== GDP-mannose 4,6 dehydratase (Gmd) in Drosophila melanogaster [Q9VMW9] ==

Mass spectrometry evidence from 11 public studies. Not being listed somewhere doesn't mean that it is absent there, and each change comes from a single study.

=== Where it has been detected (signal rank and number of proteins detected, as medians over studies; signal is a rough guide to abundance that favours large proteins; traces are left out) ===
- prepupa	#1600 of 6900 (1 study)
- S2R+ cells	#1400 of 4200 (1 study)
- midgut	#1200 of 2400 (1 study)
- preblastoderm embryo extract	#1400 of 2500 (1 study)
- larva	#2200 of 5100 (2 studies, 2000 to 2500)
- testis	#3100 of 5700 (1 study)
- head	#3100 of 5300 (3 studies, 670 to 3800)

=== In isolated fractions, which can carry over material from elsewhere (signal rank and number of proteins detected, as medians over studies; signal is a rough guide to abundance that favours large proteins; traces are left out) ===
- L2-4 cells, cytoplasm	#870 of 3300 (1 study)

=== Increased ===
- Drosophila S2R+ cells; Fl(2)d knockdown vs lacZ control knockdown: 1.8x (n=4)

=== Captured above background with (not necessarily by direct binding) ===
- anti-protein A pull-downs from cryo-milled Drosophila melanogaster embryos; NTAP-Ph pull-down vs mock pull-down: quantified only in NTAP-Ph (n=3)